ltaS (Lipoteichoic acid synthase) in Staphylococcus epidermidis

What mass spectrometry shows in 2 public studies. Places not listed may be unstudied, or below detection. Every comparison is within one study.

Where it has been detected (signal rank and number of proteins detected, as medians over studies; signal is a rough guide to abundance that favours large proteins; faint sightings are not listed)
cultured cells: #560 of 1600 (1 study)

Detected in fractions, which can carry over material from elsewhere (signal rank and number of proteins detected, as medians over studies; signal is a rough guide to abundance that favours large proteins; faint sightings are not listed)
cultured cells, culture medium: #13 of 220 (1 study)

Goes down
abfR reconstituted strain vs abfR deletion strain — Staphylococcus epidermidis RP62A cells in stationary phase culture — 1.3× (n=3)